Putative thioredoxin protein (CTHT_0073130), Chaetomium thermophilum [G0SHR8]

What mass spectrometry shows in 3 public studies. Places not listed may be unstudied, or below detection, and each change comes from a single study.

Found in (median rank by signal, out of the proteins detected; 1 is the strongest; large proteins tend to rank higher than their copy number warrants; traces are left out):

- cultured cells  no. 780 of 5000 (1 study)
- mycelium  no. 1300 of 3700 (1 study)

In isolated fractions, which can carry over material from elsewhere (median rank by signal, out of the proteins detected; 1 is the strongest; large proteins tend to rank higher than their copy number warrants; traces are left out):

- cultured cells, high-molecular-weight SEC fractions  no. 260 of 3000 (1 study)